Trypanosoma brucei Tb927.10.1990 major vault protein, putative

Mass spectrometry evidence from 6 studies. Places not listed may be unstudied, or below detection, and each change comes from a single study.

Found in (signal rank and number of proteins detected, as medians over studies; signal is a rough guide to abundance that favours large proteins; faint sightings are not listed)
- bloodstream form	#600 of 3900 (1 study)
- cultured cells	#860 of 3700 (4 studies, 240 to 1200)

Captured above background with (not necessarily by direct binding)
- eYFP-MVP1 pull-down vs untagged parental control, Brij-36 low salt — anti-GFP pull-downs from procyclic-form Trypanosoma brucei brucei cells — quantified only in eYFP-MVP1 (n=3)
- eYFP-MVP1 pull-down vs untagged parental control, Triton X-100 high salt — anti-GFP pull-downs from procyclic-form Trypanosoma brucei brucei cells — quantified only in eYFP-MVP1 (n=3)
- eYFP-MVP1 pull-down vs untagged parental control, Triton X-100 low salt — anti-GFP pull-downs from procyclic-form Trypanosoma brucei brucei cells — quantified only in eYFP-MVP1 (n=3)